Title: Sus scrofa PPP1CC (Serine/threonine-protein phosphatase) [Q2EHH7]

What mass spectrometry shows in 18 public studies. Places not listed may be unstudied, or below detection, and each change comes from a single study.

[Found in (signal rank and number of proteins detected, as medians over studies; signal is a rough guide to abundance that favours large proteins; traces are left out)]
sperm: no. 54 of 1700 (1 study)
sperm: no. 66 of 1800 (1 study)
stomach fundus: no. 270 of 2400 (1 study)
duodenum: no. 380 of 3500 (1 study)
ileum: no. 470 of 3300 (1 study)
distal colon: no. 480 of 3200 (1 study)
stomach pylorus: no. 530 of 3000 (1 study)
proximal colon: no. 690 of 3500 (1 study)
jejunum: no. 750 of 3500 (1 study)
peripheral blood mononuclear cells: no. 1000 of 2800 (1 study)
cecum: no. 1100 of 3500 (1 study)
fermented sausage (Sus scrofa with Lactococcus lactis): no. 870 of 1900 (1 study)
skeletal muscle: no. 1200 of 3000 (1 study)
lung: no. 1600 of 4600 (1 study)
pancreatic ductal organoids: no. 2200 of 8300 (1 study)
IPEC-J2 cells: no. 1100 of 2000 (1 study)
artery: no. 1200 of 2100 (1 study)
caudate nucleus: no. 2100 of 5100 (1 study)
longissimus dorsi muscle: no. 2300 of 5100 (1 study)
liver: no. 2600 of 5600 (1 study)
heart left ventricle: no. 2200 of 3500 (1 study)
right ventricle: no. 2700 of 5000 (1 study)
cerebral cortex: no. 2600 of 4600 (1 study)
left ventricle: no. 2800 of 5000 (1 study)
pituitary gland: no. 3200 of 6400 (1 study)
lung: no. 3200 of 6100 (1 study)
pancreas: no. 3500 of 6900 (1 study)
right atrium: no. 3100 of 5200 (1 study)
left atrium: no. 3300 of 5200 (1 study)

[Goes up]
longissimus dorsi muscle of large-body Lijiang pigs; 6 months vs 0 months old, large-body Lijiang pigs: 2.2-fold (n=3)